== ANO10, Anoctamin in Canis lupus ==

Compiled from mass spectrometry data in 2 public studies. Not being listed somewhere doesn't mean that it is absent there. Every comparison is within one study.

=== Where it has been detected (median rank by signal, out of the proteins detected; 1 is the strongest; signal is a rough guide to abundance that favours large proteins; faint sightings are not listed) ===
endothelial colony-forming cells	rank 3000 of 7200 (1 study)

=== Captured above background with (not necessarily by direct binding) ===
claudin 1 pull-down vs GFP alone [anti-GFP pull-downs from MDCK-C7 cells expressing tagged human claudins or GFP]: quantified only in Claudin 1 (n=4)
claudin 11 pull-down vs GFP alone [anti-GFP pull-downs from MDCK-C7 cells expressing tagged human claudins or GFP]: 2.7× (n=4)
claudin 14 pull-down vs GFP alone [anti-GFP pull-downs from MDCK-C7 cells expressing tagged human claudins or GFP]: 2.6× (n=4)
claudin 18.1 pull-down vs GFP alone [anti-GFP pull-downs from MDCK-C7 cells expressing tagged human claudins or GFP]: 3.2× (n=4)
claudin 18.2 pull-down vs GFP alone [anti-GFP pull-downs from MDCK-C7 cells expressing tagged human claudins or GFP]: 2.6× (n=4)